HMGB1 (HMG box domain-containing protein) in Felis catus [A0A5F5XVI4]

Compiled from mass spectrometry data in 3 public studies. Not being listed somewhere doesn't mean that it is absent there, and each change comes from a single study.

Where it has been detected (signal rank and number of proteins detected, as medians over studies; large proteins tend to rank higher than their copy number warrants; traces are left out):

- renal medulla: no. 500 of 2400 (1 study)
- blood serum: no. 470 of 1600 (1 study)
- renal cortex: no. 630 of 2600 (1 study)
- oocytes: no. 810 of 3200 (1 study)